## MRPL4 Large ribosomal subunit protein uL29m in Candida albicans

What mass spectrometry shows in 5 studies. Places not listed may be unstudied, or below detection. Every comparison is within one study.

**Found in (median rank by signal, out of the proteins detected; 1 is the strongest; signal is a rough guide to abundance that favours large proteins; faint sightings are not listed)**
• cultured cells; no. 900 of 3600 (3 studies, 790 to 900)
• bone marrow-derived macrophages (Mus musculus with Candida albicans); no. 3300 of 9300 (1 study)

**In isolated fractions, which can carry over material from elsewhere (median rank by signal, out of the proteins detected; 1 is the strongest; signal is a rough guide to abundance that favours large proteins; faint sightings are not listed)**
• cultured cells, mitochondria; no. 430 of 2000 (1 study)

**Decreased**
• Candida albicans SC5314 cells; Lee medium vs YNB minimal medium: 2.3× (n=4)